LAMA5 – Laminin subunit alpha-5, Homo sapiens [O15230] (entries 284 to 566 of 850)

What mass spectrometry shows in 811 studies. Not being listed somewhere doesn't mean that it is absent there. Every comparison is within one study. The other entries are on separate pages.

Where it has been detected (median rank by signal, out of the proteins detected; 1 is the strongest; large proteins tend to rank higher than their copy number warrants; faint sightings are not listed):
aortic endothelial cells: #2700 of 8600 (1 study)
platelets: #1600 of 3100 (2 studies, 770 to 2400)
HaCaT cells: #2500 of 7500 (4 studies, 1600 to 3500)
PL45 cells: #1400 of 2500 (1 study)
MCF-7 cells: #2500 of 7500 (10 studies, middle half 2200 to 4600)
coronary artery smooth muscle cells: #1800 of 3800 (1 study)
A549 cells: #2400 of 6500 (24 studies, middle half 1600 to 2900)
articular cartilage: #1800 of 3800 (2 studies, 250 to 3400)
gastric cancer cell lines: #2600 of 7500 (1 study)
glioblastoma stem cells: #1500 of 2500 (1 study)
PC-3 cells: #2400 of 6600 (8 studies, middle half 720 to 3600)
bronchial epithelial cells (Homo sapiens with Severe acute respiratory syndrome-related coronavirus): #2200 of 5400 (1 study)
pancreatic cancer cells: #2100 of 5100 (2 studies, 1400 to 2900)
neuroepithelial stem cells: #1700 of 3200 (1 study)
epidermis of skin equivalent: #1800 of 3700 (1 study)
BeWo b30 cells: #1900 of 4000 (1 study)
CaOV3 cells: #2200 of 5000 (1 study)
VM-Cub-1 cells: #1500 of 2400 (1 study)
liver metastasis: #2600 of 7000 (1 study)
K029A cells: #2500 of 6300 (1 study)
jejunal enteroids: #2600 of 6700 (1 study)
A549 cells (Homo sapiens with Severe acute respiratory syndrome coronavirus 2): #2100 of 4500 (3 studies, 2000 to 2800)
cardiac endothelial cells: #2900 of 8400 (1 study)
mitral valve: #1700 of 3000 (1 study)
GSC456 glioblastoma stem cells: #2700 of 7000 (1 study)
dermal microvascular endothelial cells: #2600 of 6700 (2 studies, 2300 to 3000)
liver spheroids: #2500 of 5900 (1 study)
COR-L24 cells: #3000 of 8500 (1 study)
kidney endothelial cells: #3000 of 8500 (1 study)
prostate cancer organoids: #2800 of 7100 (1 study)
Huh7 cells (Homo sapiens with Severe acute respiratory syndrome coronavirus 2): #2500 of 5900 (2 studies, 1500 to 3600)
hepatocytes: #2400 of 5200 (1 study)
urothelial tumor cells: #2000 of 3700 (1 study)
glioma stem cells: #2800 of 7000 (3 studies, 1700 to 4000)
HT-1080 cells: #3100 of 8500 (2 studies, 1600 to 4600)
teratoma: #2000 of 3400 (1 study)
VCaP cells: #2700 of 6300 (2 studies, 1800 to 3600)
small airway: #1700 of 2600 (1 study)
MCF10A cells: #2900 of 7200 (5 studies, 1300 to 4900)
jejunal mucosa: #2700 of 6400 (1 study)
colon goblet cells: #2800 of 6800 (1 study)
OV81.2 cells: #2900 of 7200 (1 study)
NT2-D1 cells: #2400 of 5000 (1 study)
melanoma tumor: #1800 of 2700 (1 study)
endothelial colony forming cells: #3200 of 8300 (1 study)
colorectal adenoma: #2500 of 5200 (2 studies, 2200 to 2800)
bladder cancer cell lines: #2400 of 4900 (1 study)
embryonic stem cells: #3000 of 7200 (5 studies, 280 to 5100)
articular chondrocytes: #3000 of 7200 (1 study)
HPDE cells: #1800 of 2500 (1 study)
iPSC-derived midbrain progenitor cells: #2900 of 6700 (1 study)
brain organoids (Homo sapiens with Oropouche virus): #2500 of 5200 (1 study)
H460 cells: #1900 of 3000 (1 study)
BxPC-3 cells: #2000 of 3400 (2 studies, 2000 to 2100)
C-28/I2 cells: #2200 of 3800 (1 study)
umbilical vein endothelial cells: #2800 of 6200 (2 studies, 1800 to 3700)
iPSC-derived neural cells: #3200 of 8300 (1 study)
SKOV3-IP1 cells: #2800 of 6300 (1 study)
low-grade serous ovarian cancer cells: #2100 of 3400 (1 study)
DKFZ-BT40 cells: #2700 of 5600 (1 study)
PANC-1 cells: #2900 of 6600 (5 studies, 1300 to 5500)
trophectoderm-like cells: #3400 of 8600 (1 study)
SK-OV-3 cells: #2500 of 4800 (3 studies, 2200 to 2700)
blood outgrowth endothelial cells: #3300 of 8300 (1 study)
soleus muscle: #2200 of 3600 (1 study)
motor cortex: #2000 of 3000 (1 study)
CuFi-5 cells: #2200 of 3700 (1 study)
lung endothelial cells: #3400 of 8500 (1 study)
substantia nigra: #2600 of 5000 (2 studies, 2100 to 3100)
NCI-H292 cells: #2800 of 6000 (1 study)
muscle-tendon tissue: #2000 of 3000 (1 study)
MelJuso cells: #2200 of 3400 (1 study)
brain endothelial cells: #3400 of 8500 (1 study)
MRC-5 cells: #2900 of 5900 (1 study)
cardiac microtissue: #2200 of 3300 (1 study)
U251 cells: #3100 of 6600 (2 studies, 2500 to 3600)
EA.hy926 cells: #3400 of 7900 (2 studies, 2700 to 4000)
T47D cells: #2900 of 5800 (2 studies, 2500 to 3300)
cerebellum: #2300 of 3700 (3 studies, 1200 to 2500)
organotypic epidermis: #3100 of 6700 (1 study)
HFFF2 cells (Homo sapiens with Human betaherpesvirus 5): #3200 of 6800 (1 study)
intestinal organoid monolayers (Homo sapiens with microbial community): #3100 of 6300 (1 study)
HFFF2 cells: #3200 of 6700 (1 study)
MDA-MB-231-LM2 cells: #2900 of 5600 (1 study)
prostate cancer cells: #3500 of 8400 (2 studies, 1100 to 6000)
SW620 cells: #3100 of 6500 (1 study)
Huh7 cells: #3400 of 7500 (8 studies, middle half 2400 to 3700)
MDA-MB-468 cells: #3600 of 8800 (2 studies, 3300 to 4000)
T24 cells: #3500 of 7700 (2 studies, 3400 to 3500)
HUVEC: #3400 of 7500 (4 studies, 3200 to 4100)
ABC-1 cells: #2300 of 3300 (1 study)
pheochromocytoma cells: #2400 of 3600 (1 study)
pelvis: #3000 of 5400 (1 study)
ChiPS4 cells: #2500 of 3900 (1 study)
PNT1A cells: #3000 of 5300 (1 study)
iPSC-derived neurons: #3400 of 6900 (5 studies, 1900 to 5600)
brain microvascular endothelial cells: #3000 of 5300 (3 studies, 2800 to 3500)
OKF6/TERT1 cells: #2600 of 4100 (1 study)
HUVEC-CS cells: #3200 of 5900 (1 study)
cancer cell lines: #3500 of 6900 (2 studies, 2500 to 4500)
SUM159PT cells: #3100 of 5400 (2 studies, 2800 to 3400)
U2OS cells: #3500 of 6600 (9 studies, middle half 2600 to 4400)
hepatic stellate cells: #3400 of 6400 (1 study)
luminal progenitor cells: #3300 of 5800 (1 study)
HT-29 cells: #4100 of 9100 (3 studies, 650 to 4400)
pelvis bone marrow: #3200 of 5500 (1 study)
JHOC-5 cells: #3600 of 6900 (2 studies, 3500 to 3700)
MRC-5 cells (Homo sapiens with Simian adenovirus Y25 with Severe acute respiratory syndrome coronavirus 2): #3400 of 5900 (1 study)
vertebra: #3300 of 5700 (1 study)
vertebra bone marrow: #3300 of 5400 (1 study)
LX-2 cells: #3800 of 7300 (2 studies, 3100 to 4400)
LS180 cells: #4700 of 11000 (1 study)
SaOS-2 cells: #3800 of 7000 (1 study)
MCF7 and T47D cells: #3900 of 7400 (1 study)
HK-2 cells (Homo sapiens with Severe acute respiratory syndrome coronavirus 2): #3000 of 4300 (1 study)
22Rv1 cells: #3500 of 5900 (4 studies, 2100 to 4600)
A2780 cells: #3200 of 4900 (1 study)
MFM223 and MDA-MB-231 cells: #3800 of 6900 (1 study)
temporal cortex: #3100 of 4800 (2 studies, 2900 to 3400)
cortical organoids: #3200 of 4800 (1 study)
PSN1 cells: #4400 of 8900 (1 study)
cultured cancer cells: #4300 of 8300 (1 study)
1321N1 cells: #4900 of 11000 (1 study)
LNCaP cells: #3900 of 6600 (3 studies, 480 to 5100)
U-87 MG cells: #4100 of 7400 (1 study)
HAP1 cells: #4200 of 7600 (5 studies, 2600 to 5900)
EBC-1 cells: #4100 of 7100 (1 study)
HEK293 cells: #4300 of 7700 (6 studies, 2300 to 5400)
SW480 cells: #4500 of 7900 (5 studies, 2700 to 5800)
SK-BR-3 cells: #3800 of 5600 (1 study)
HMC3 cells: #4600 of 8200 (1 study)
KBM-7 cells: #4400 of 7500 (1 study)
HCT116 cells: #4900 of 9000 (3 studies, 4100 to 5100)
SH-SY5Y cells: #4500 of 7500 (7 studies, 2600 to 5400)
OVCAR-8 cells: #4300 of 6600 (1 study)
NCI-H2030 cells: #4100 of 6200 (1 study)
293T cells (Homo sapiens with Severe acute respiratory syndrome coronavirus 2): #4600 of 7600 (1 study)
A375 cells: #4200 of 6200 (3 studies, 2500 to 5000)
293T cells: #4600 of 7600 (1 study)
KM12 cells: #4400 of 6700 (1 study)
fibroblasts (Homo sapiens with Human betaherpesvirus 5): #4500 of 6900 (1 study)
cancer-associated fibroblasts: #4500 of 6700 (2 studies, 4100 to 4800)
hESC-derived organoids: #4600 of 7200 (1 study)
LS1034 cells: #4900 of 7900 (1 study)
H441 cells: #4800 of 7700 (2 studies, 4400 to 5300)
SNU-C5 cells (Homo sapiens with Escherichia coli): #5400 of 9100 (1 study)
KM12SM cells: #4600 of 6700 (1 study)
SW1463 cells: #5300 of 8600 (1 study)
SNU-C5 cells: #5200 of 8000 (1 study)
SK-MEL-28 cells: #6100 of 11000 (1 study)
HFFF-TERT fibroblasts (Homo sapiens with Human betaherpesvirus 5): #5200 of 7800 (1 study)
cholangiocytes: #5100 of 7500 (1 study)
mammary xenograft tumor (Homo sapiens with Mus musculus): #5500 of 8100 (1 study)
Merkel cell carcinoma xenograft tumor (Homo sapiens with Mus musculus): #6500 of 11000 (1 study)
NCI-H660 cells: #6300 of 9500 (1 study)

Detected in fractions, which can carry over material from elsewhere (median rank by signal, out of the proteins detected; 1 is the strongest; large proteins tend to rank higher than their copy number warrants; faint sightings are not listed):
SW1573 cells, culture medium: #4 of 970 (1 study)
AsPC-1 cells, culture medium: #5 of 1300 (1 study)
PANC-1 cells, extracellular vesicles: #8 of 2500 (1 study)
T-47D cells, extracellular vesicles: #5 of 690 (1 study)
MCF-7 cells, extracellular vesicles: #10 of 2000 (4 studies, 7 to 440)
brain microvessels, microvessels: #9 of 1600 (1 study)
lung, extracellular matrix: #4 of 320 (1 study)
glomerulus, extracellular matrix-enriched fraction: #8 of 1100 (1 study)
HNSCC cell lines, culture medium: #14 of 3000 (1 study)
cerebral cortex, microvessels: #22 of 6100 (1 study)
medulloblastoma cell lines, extracellular vesicles: #4 of 180 (1 study)
A549 cells, culture medium: #12 of 1400 (3 studies, 5 to 60)
A431 cells, culture medium: #12 of 1100 (1 study)
brain microvascular endothelial cells, extracellular vesicles: #14 of 1500 (1 study)
RL95-2 cells, extracellular vesicles: #15 of 1400 (1 study)
HPDE cells, culture medium: #18 of 2000 (1 study)
kidney tubulointerstitium, extracellular matrix-enriched fraction: #17 of 1500 (1 study)
colorectal cancer cell lines, culture medium: #30 of 4100 (1 study)
PC-9 cells, culture medium: #5 of 110 (1 study)
prefrontal cortex, extracellular matrix: #9 of 350 (1 study)
H2228 cells, culture medium: #19 of 1300 (1 study)
MDA-MB-468 cells, culture medium: #27 of 2400 (1 study)
K562 cells, lysosomal insoluble fraction: #37 of 3600 (1 study)
brain microvascular endothelial cells, extracellular vesicles (Homo sapiens with Escherichia coli): #22 of 1200 (1 study)
MDA-MB-231 cells, culture medium: #33 of 2700 (3 studies, 3 to 100)
placenta, extracellular matrix: #22 of 1100 (1 study)
cerebellum, extracellular matrix: #15 of 390 (1 study)
hippocampus, extracellular matrix: #17 of 500 (1 study)
lung scaffold, decellularized extracellular matrix: #18 of 480 (1 study)
PANC-1 cells, culture medium: #34 of 1600 (3 studies, 3 to 98)
lung cancer cell lines, culture medium: #58 of 4100 (1 study)
HPDE H6c7 cells, culture medium: #21 of 510 (1 study)
seminal plasma, extracellular vesicles: #26 of 720 (1 study)
cancer-associated fibroblasts, culture medium: #47 of 2300 (2 studies, 13 to 81)
HepG2 cells, mitochondria: #42 of 1700 (1 study)
YTS-1 cells, extracellular vesicles: #21 of 410 (1 study)
H1650 cells, culture medium: #30 of 730 (1 study)
H3255 cells, culture medium: #35 of 840 (1 study)
DiFi cells, extracellular nanoparticles: #44 of 1300 (1 study)
HBEC3-KT cells, culture medium: #27 of 460 (1 study)
RPE-1 cells, cell-derived extracellular matrix: #45 of 1200 (1 study)
LNCaP cells, extracellular vesicles: #84 of 3800 (1 study)
brain tumor, extracellular matrix: #27 of 340 (1 study)
carotid atherosclerotic plaque, extracellular vesicles: #48 of 980 (2 studies, 34 to 61)
pancreatic cancer cell lines, culture medium: #82 of 2900 (2 studies, 81 to 84)
HaCaT cells, culture medium: #54 of 1200 (2 studies, 28 to 80)
HEK293T cells, culture medium: #63 of 1600 (1 study)
UM-UC-3 cells, extracellular matrix: #41 of 650 (1 study)
keratinocytes, integrin adhesion complexes: #62 of 1500 (1 study)
AGS cells, extracellular vesicles: #63 of 1400 (1 study)
lung, extracellular vesicles: #77 of 1800 (1 study)
BxPC-3 cells, culture medium: #94 of 2600 (1 study)
HEK293T cells, extracellular vesicles: #90 of 2300 (4 studies, 18 to 240)
metastatic melanoma tissue, extracellular vesicles: #150 of 6000 (1 study)
omentum, extracellular matrix: #51 of 730 (1 study)
HCC4006 cells, culture medium: #56 of 850 (1 study)
T24 cells, extracellular matrix: #58 of 880 (1 study)
LS1034 cells, culture medium: #150 of 5700 (1 study)
COLO 205 cells, culture medium: #95 of 2200 (1 study)
MDA-MB-231 cells, extracellular vesicles: #85 of 1800 (5 studies, 15 to 240)
H1975 cells, culture medium: #52 of 640 (1 study)
lung, insoluble fraction: #79 of 1400 (1 study)
Caco-2 cells, extracellular vesicles: #91 of 1700 (1 study)
ASC52telo cells, extracellular vesicles: #140 of 3700 (1 study)
HT-29 cells, culture medium: #100 of 2200 (1 study)
glomerulus, cellular fraction: #110 of 2300 (1 study)
U2OS cells, mitochondria: #110 of 2100 (1 study)
parietal cortex, extracellular matrix: #59 of 590 (1 study)
fimbria, extracellular matrix-enriched fraction: #26 of 110 (1 study)
skin, soluble ECM extract: #66 of 700 (1 study)
JEG-3 cells, extracellular vesicles: #100 of 1600 (1 study)
fibroblasts, culture medium: #80 of 970 (2 studies, 65 to 95)
LoVo cells, extracellular vesicles: #110 of 2000 (1 study)
COLO 205 cells, extracellular vesicles: #120 of 2100 (1 study)
keratinocytes, culture medium: #100 of 1400 (2 studies, 99 to 100)
NCI-H358 cells in decellularized lung scaffold, extracellular matrix extract (Homo sapiens with Rattus norvegicus): #150 of 3000 (1 study)
NB-19 cells, culture medium: #75 of 750 (1 study)
left ventricle, extracellular matrix: #38 of 190 (1 study)
HCC4011 cells, culture medium: #81 of 850 (1 study)
PC-3 cells, extracellular vesicles: #130 of 2100 (2 studies, 69 to 190)
AGS cells, extracellular vesicles (Homo sapiens with Helicobacter pylori): #110 of 1600 (1 study)
iPSC-derived astrocytes, culture medium: #160 of 3100 (1 study)
H1703 cells, culture medium: #96 of 1100 (1 study)
fallopian tube, extracellular matrix-enriched fraction: #33 of 120 (1 study)
JEG-3 cells, extracellular vesicles (Homo sapiens with Zika virus): #120 of 1600 (1 study)
K562 cells, extracellular vesicles: #110 of 1200 (1 study)
SW480 cells, culture medium: #190 of 3700 (2 studies, 150 to 230)
Expi293F cells, extracellular vesicles: #170 of 2900 (1 study)
LAPC-4 cells, extracellular vesicles: #250 of 5600 (1 study)
HUVEC, culture medium: #180 of 3100 (1 study)
Kelly cells, culture medium: #91 of 690 (1 study)
HEK293 cells, culture medium: #130 of 1300 (1 study)
SK-OV-3 cells, extracellular vesicles: #120 of 1200 (1 study)
N/TERT keratinocytes, culture medium: #99 of 740 (1 study)
spinal cord, insoluble fraction: #96 of 690 (1 study)
H522 cells, culture medium: #130 of 1300 (1 study)
RKO cells, culture medium: #170 of 2200 (1 study)
glioma cells, extracellular vesicles: #120 of 980 (1 study)
HBEC34-KT cells, culture medium: #140 of 1400 (1 study)
cardiac progenitor cells, extracellular vesicles: #120 of 960 (2 studies, 18 to 220)
pancreatic stellate cells, culture medium: #130 of 1100 (1 study)
SUIT-2 cells, culture medium: #170 of 1900 (1 study)
J82 cells, extracellular matrix: #85 of 430 (1 study)
hTERT-RPE1 cells, culture medium: #97 of 540 (1 study)
skin, amyloid fibril extract: #190 of 1900 (1 study)
MRC-5 cells, extracellular vesicles: #130 of 860 (2 studies, 97 to 170)
HPDE6-C7 cells, cell-derived extracellular matrix: #110 of 570 (1 study)
breast fibroblasts, extracellular vesicles: #160 of 1100 (1 study)
glioblastoma cells, culture medium: #250 of 2300 (2 studies, 94 to 400)
pancreatic cancer cell lines, cell surface: #310 of 3600 (1 study)
aorta, whole extract: #190 of 1200 (1 study)
brain, extracellular matrix: #190 of 1200 (1 study)
1411H cells, culture medium: #180 of 990 (1 study)
dermis, salt-extractable matrix: #140 of 640 (1 study)
cerebral cortex, insoluble fraction: #200 of 1200 (1 study)
N/TERT keratinocytes, cell surface: #310 of 2800 (1 study)
A549 cells, early endosomes (Homo sapiens with Influenza A virus): #520 of 7400 (1 study)
SW480 cells, extracellular vesicles: #280 of 2000 (1 study)
Caco-2 cells, culture medium: #290 of 2100 (2 studies, 47 to 530)
bronchial epithelial cells, mucus: #420 of 4000 (1 study)
myotubes, culture medium: #330 of 2500 (1 study)
pancreatic ductal adenocarcinoma cells, secretome: #380 of 3100 (1 study)
Capan-2 cells, culture medium: #160 of 560 (1 study)
DOK cells, migrasomes: #330 of 2300 (1 study)
aorta, anion exchange late peak: #240 of 1200 (1 study)
aorta, heparin cation exchange peak: #300 of 1900 (1 study)
kidney tubulointerstitium, cellular fraction: #320 of 2000 (1 study)
HT-29 cells, extracellular vesicles: #340 of 2300 (1 study)